MVB12A – Multivesicular body subunit 12A in Equus caballus

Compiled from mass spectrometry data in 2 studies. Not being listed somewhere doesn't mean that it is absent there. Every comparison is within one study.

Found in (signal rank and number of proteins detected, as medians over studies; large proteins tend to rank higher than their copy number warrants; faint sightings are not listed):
articular cartilage  rank 1300 of 3000 (1 study)
superficial digital flexor tendon  rank 2100 of 4600 (1 study)
common digital extensor tendon  rank 2100 of 3800 (1 study)
deep digital flexor tendon  rank 2200 of 3900 (1 study)